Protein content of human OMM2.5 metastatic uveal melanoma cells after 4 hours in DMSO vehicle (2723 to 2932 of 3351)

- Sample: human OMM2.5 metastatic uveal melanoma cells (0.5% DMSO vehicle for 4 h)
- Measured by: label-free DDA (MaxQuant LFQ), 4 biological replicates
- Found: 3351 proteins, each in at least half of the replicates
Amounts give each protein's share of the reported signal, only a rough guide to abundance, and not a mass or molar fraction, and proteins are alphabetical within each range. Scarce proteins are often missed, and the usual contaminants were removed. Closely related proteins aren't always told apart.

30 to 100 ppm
Ankyrin repeat and KH domain-containing protein 1 (ANKHD1); Ubiquitin-like modifier-activating enzyme ATG7 (ATG7); Spliceosome-associated protein CWC27 homolog (CWC27); DnaJ homolog subfamily C member 17 (DNAJC17); Exocyst complex component 2 (EXOC2); Glutamine amidotransferase-like class 1 domain-containing protein 1 (GATD1); Probable E3 ubiquitin-protein ligase HERC4 (HERC4); Importin-8 (IPO8); Beta-parvin (PARVB); Putative phospholipase B-like 2 (PLBD2); Serine/threonine-protein phosphatase 2A 56 kDa regulatory subunit alpha isoform (PPP2R5A); Peptidylprolyl isomerase domain and WD repeat-containing protein 1 (PPWD1); Polyglutamine-binding protein 1 (PQBP1); Protein arginine N-methyltransferase 3 (PRMT3); Phosphoribosyl pyrophosphate synthase-associated protein 1 (PRPSAP1); Ribosomal protein S6 kinase alpha-5 (RPS6KA5/RPS6KA4); Ribosomal RNA-processing protein 7 homolog A (RRP7A).
Septin-5 (SEPTIN5); STE20/SPS1-related proline-alanine-rich protein kinase (STK39); Transcription initiation factor TFIID subunit 10 (TAF10); Protein disulfide-isomerase TMX3 (TMX3); Ubiquitin conjugation factor E4 A (UBE4A).

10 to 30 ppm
BRISC complex subunit Abraxas 2 (ABRAXAS2); Peroxisomal acyl-coenzyme A oxidase 1 (ACOX1); Adenosine deaminase (ADA); ADP-dependent glucokinase (ADPGK); ADP-ribosylhydrolase ARH3 (ADPRS); A-kinase anchor protein 1, mitochondrial (AKAP1); Aldehyde dehydrogenase family 3 member A2 (ALDH3A2); Chitobiosyldiphosphodolichol beta-mannosyltransferase (ALG1); Rho GTPase-activating protein 18 (ARHGAP18); Rho guanine nucleotide exchange factor 10 (ARHGEF10); Activating signal cointegrator 1 complex subunit 3 (ASCC3); Isoaspartyl peptidase/L-asparaginase (ASRGL1); Ataxin-2 (ATXN2); Biogenesis of lysosome-related organelles complex 1 subunit 1 (BLOC1S1); Protein C10 (C12orf57); Uncharacterized protein C1orf198 (C1orf198); UPF0598 protein C8orf82 (C8orf82); Calpain-2 catalytic subunit (CAPN2); Peripheral plasma membrane protein CASK (CASK); Coiled-coil domain-containing protein 134 (CCDC134); Coiled-coil domain-containing protein 22 (CCDC22).
G2/mitotic-specific cyclin-B1 (CCNB1); CD276 antigen (CD276); Cell division cycle protein 16 homolog (CDC16); CCAAT/enhancer-binding protein beta (CEBPB); Centrosomal protein of 170 kDa (CEP170); Craniofacial development protein 1 (CFDP1); Chromatin assembly factor 1 subunit A (CHAF1A); Calcineurin B homologous protein 1 (CHP1); Citron Rho-interacting kinase (CIT); Bis(monoacylglycero)phosphate synthase CLN5 (CLN5); COMM domain-containing protein 2 (COMMD2); Cleavage and polyadenylation specificity factor subunit 4 (CPSF4); CTD small phosphatase-like protein 2 (CTDSPL2); RNA polymerase-associated protein CTR9 homolog (CTR9); Cullin-2 (CUL2); Cullin-4A (CUL4A); Probable ATP-dependent RNA helicase DDX52 (DDX52); 7-dehydrocholesterol reductase (DHCR7); ATP-dependent RNA helicase DHX29 (DHX29); Probable ATP-dependent RNA helicase DHX37 (DHX37); ATP-dependent RNA helicase DHX8 (DHX8).
Disks large-associated protein 5 (DLGAP5); DnaJ homolog subfamily C member 1 (DNAJC1); tRNA-dihydrouridine(47) synthase [NAD(P)(+)]-like (DUS3L); Selenocysteine-specific elongation factor (EEFSEC); Eukaryotic translation initiation factor 4 gamma 3 (EIF4G3); ER membrane protein complex subunit 3 (EMC3); Echinoderm microtubule-associated protein-like 3 (EML3); Endonuclease domain-containing 1 protein (ENDOD1); Epsin-1 (EPN1); ELKS/Rab6-interacting/CAST family member 1 (ERC1); Endogenous retrovirus group K member 25 Env polyprotein (ERVK-25/ERVK-19/ERVK-6/…); Exocyst complex component 1 (EXOC1); Fanconi anemia group D2 protein (FANCD2); FAD-dependent oxidoreductase domain-containing protein 2 (FOXRED2); Plasma alpha-L-fucosidase (FUCA2); Lysosomal alpha-glucosidase (GAA); GRIP and coiled-coil domain-containing protein 2 (GCC2); Growth/differentiation factor 15 (GDF15); Gem-associated protein 5 (GEMIN5); PDZ domain-containing protein GIPC1 (GIPC1); G patch domain-containing protein 11 (GPATCH11).
General transcription factor IIE subunit 1 (GTF2E1); General transcription factor 3C polypeptide 2 (GTF3C2); HBS1-like protein (HBS1L); E3 ubiquitin-protein ligase HECTD1 (HECTD1); Huntingtin-interacting protein 1-related protein (HIP1R); Estradiol 17-beta-dehydrogenase 11 (HSD17B11); 3-keto-steroid reductase/17-beta-hydroxysteroid dehydrogenase 7 (HSD17B7); Heat shock 70 kDa protein 14 (HSPA14); Inosine-5'-monophosphate dehydrogenase 1 (IMPDH1); Inner centromere protein (INCENP); Integrator complex subunit 3 (INTS3); Probable E3 ubiquitin-protein ligase IRF2BPL (IRF2BPL); Isochorismatase domain-containing protein 2 (ISOC2); Integrin alpha-2 (ITGA2); Integrin alpha-V (ITGAV); Uncharacterized protein KIAA1143 (KIAA1143); Kynurenine--oxoglutarate transaminase 3 (KYAT3); LIM domain-containing protein 1 (LIMD1); Prolow-density lipoprotein receptor-related protein 1 (LRP1); Leucine-rich repeat and WD repeat-containing protein 1 (LRWD1); Lanosterol synthase (LSS).
Mitotic spindle assembly checkpoint protein MAD2A (MAD2L1); Matrilin-2 (MATN2); Mapk-regulated corepressor-interacting protein 1 (MCRIP1); Mitofusin-2 (MFN2); Helicase MOV-10 (MOV10); Large ribosomal subunit protein mL50 (MRPL50); Large ribosomal subunit protein bL9m (MRPL9); Unconventional myosin-X (MYO10); N-alpha-acetyltransferase 25, NatB auxiliary subunit (NAA25); H/ACA ribonucleoprotein complex non-core subunit NAF1 (NAF1); Nibrin (NBN); Nuclear receptor corepressor 2 (NCOR2); Nuclear distribution protein nudE homolog 1 (NDE1); Protein NDRG1 (NDRG1); Nucleolar protein 6 (NOL6); Nucleolar protein 9 (NOP9); Nitric oxide synthase-interacting protein (NOSIP); N-terminal Xaa-Pro-Lys N-methyltransferase 1 (NTMT1); Cytosolic Fe-S cluster assembly factor NUBP2 (NUBP2); NudC domain-containing protein 2 (NUDCD2); Nucleolar and spindle-associated protein 1 (NUSAP1).
Prolyl 3-hydroxylase OGFOD1 (OGFOD1); Optineurin (OPTN); tRNA N6-adenosine threonylcarbamoyltransferase (OSGEP); Serine/threonine-protein kinase PAK 1 (PAK1); 4'-phosphopantetheine phosphatase (PANK4); Polyhomeotic-like protein 2 (PHC2); PHD finger protein 14 (PHF14); Phosphatidylinositol 4-phosphate 3-kinase C2 domain-containing subunit alpha (PIK3C2A); Phosphoinositide 3-kinase regulatory subunit 4 (PIK3R4); 1-phosphatidylinositol 4,5-bisphosphate phosphodiesterase beta-3 (PLCB3); Procollagen-lysine,2-oxoglutarate 5-dioxygenase 2 (PLOD2); Plexin-B2 (PLXNB2); Bifunctional polynucleotide phosphatase/kinase (PNKP); DNA polymerase alpha catalytic subunit (POLA1); DNA polymerase delta subunit 3 (POLD3); DNA-directed RNA polymerase III subunit RPC3 (POLR3C); RING-type E3 ubiquitin-protein ligase PPIL2 (PPIL2); Serine/threonine-protein phosphatase 1 regulatory subunit 10 (PPP1R10); Protein regulator of cytokinesis 1 (PRC1); 5'-AMP-activated protein kinase subunit beta-2 (PRKAB2); Prostaglandin F2 receptor negative regulator (PTGFRN).
Focal adhesion kinase 1 (PTK2); Queuosine 5'-phosphate N-glycosylase/hydrolase (QNG1); Ras-related protein Rab-24 (RAB24); Rab5 GDP/GTP exchange factor (RABGEF1); Ral GTPase-activating protein subunit beta (RALGAPB); RNA-binding protein 7 (RBM7); RNA binding motif protein, X-linked-like-1 (RBMXL1); Ribosomal protein S6 kinase alpha-1 (RPS6KA1); Remodeling and spacing factor 1 (RSF1); Retrotransposon Gag-like protein 6 (RTL6); SR-related and CTD-associated factor 4 (SCAF4); Sex comb on midleg-like protein 2 (SCML2); Secernin-2 (SCRN2); N-terminal kinase-like protein (SCYL1); SCY1-like protein 2 (SCYL2); Succinate dehydrogenase assembly factor 3, mitochondrial (SDHAF3); Selenoprotein S (SELENOS); SHC SH2 domain-binding protein 1 (SHCBP1); Shootin-1 (SHTN1); NAD-dependent protein deacetylase sirtuin-2 (SIRT2); Solute carrier family 12 member 9 (SLC12A9).
Anion exchange protein 2 (SLC4A2); Mothers against decapentaplegic homolog 2 (SMAD2); Nuclear autoantigen Sp-100 (SP100); Serine/arginine-rich splicing factor 4 (SRSF4); Signal transducer and activator of transcription 2 (STAT2); Striatin-3 (STRN3); Syntaxin-5 (STX5); Symplekin (SYMPK); Tubulin-specific chaperone E (TBCE); Serine/threonine-protein kinase TBK1 (TBK1); Transcription elongation factor A protein-like 3 (TCEAL3/TCEAL6/TCEAL5); Transcription elongation factor A protein-like 4 (TCEAL4/TCEAL2); Tudor domain-containing protein 7 (TDRD7); THO complex subunit 3 (THOC3); Tight junction protein 2 (TJP2); Triokinase/FMN cyclase (TKFC); Transmembrane 9 superfamily member 2 (TM9SF2); Transportin-2 (TNPO2); Thyroid receptor-interacting protein 11 (TRIP11); Activating signal cointegrator 1 (TRIP4); Gamma-tubulin complex component 2 (TUBGCP2).
Thioredoxin-like protein 4A (TXNL4A); Ubiquitin-associated protein 2 (UBAP2); Ubiquitin-conjugating enzyme E2 variant 2 (UBE2V2); Uridine phosphorylase 1 (UPP1); Vesicle transport protein USE1 (USE1); Vacuolar protein sorting-associated protein 11 homolog (VPS11); Vacuolar protein sorting-associated protein 16 homolog (VPS16); Vacuolar protein sorting-associated protein 26B (VPS26B); Vacuolar protein sorting-associated protein 28 homolog (VPS28); von Willebrand factor A domain-containing protein 8 (VWA8); Wings apart-like protein homolog (WAPL); WW domain-binding protein 4 (WBP4); WD repeat-containing protein 5 (WDR5); Pre-mRNA-splicing regulator WTAP (WTAP); Splicing factor YJU2 (YJU2); ATP-dependent zinc metalloprotease YME1L1 (YME1L1); Zinc finger CCCH domain-containing protein 18 (ZC3H18); Zinc finger CCHC domain-containing protein 8 (ZCCHC8); AN1-type zinc finger protein 1 (ZFAND1); Zinc finger protein 148 (ZNF148).